# tyw1, S-adenosyl-L-methionine-dependent tRNA 4-demethylwyosine synthase in Schizosaccharomyces pombe

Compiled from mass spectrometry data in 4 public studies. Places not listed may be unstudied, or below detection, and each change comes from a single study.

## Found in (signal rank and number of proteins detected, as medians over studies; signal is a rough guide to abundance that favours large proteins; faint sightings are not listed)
* cultured cells [rank 1600 of 3600 (1 study)]

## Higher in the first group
* thiamine (4 h, slp1 repression) vs 0 h — fission yeast p41-nmt1:slp1 cells grown in EMM — 1.7x (n=4)
* thiamine (5 h, slp1 repression) vs 0 h — fission yeast p41-nmt1:slp1 cells grown in EMM — 1.7x (n=4)
* thiamine (6 h, slp1 repression) vs 0 h — fission yeast p41-nmt1:slp1 cells grown in EMM — 1.7x (n=4)

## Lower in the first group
* phosphate-free medium for 8 h vs before starvation — Schizosaccharomyces pombe whole-cell lysates — 1.6x
* phosphate-free medium for 12 h vs before starvation — Schizosaccharomyces pombe whole-cell lysates — 1.7x
* phosphate-free medium for 24 h vs before starvation — Schizosaccharomyces pombe whole-cell lysates — 2.3x
* phosphate starvation for 12 h vs phosphate-replete medium — culture medium of Schizosaccharomyces pombe cells grown in defined synthetic medium for 12 h — 1.9x (n=3)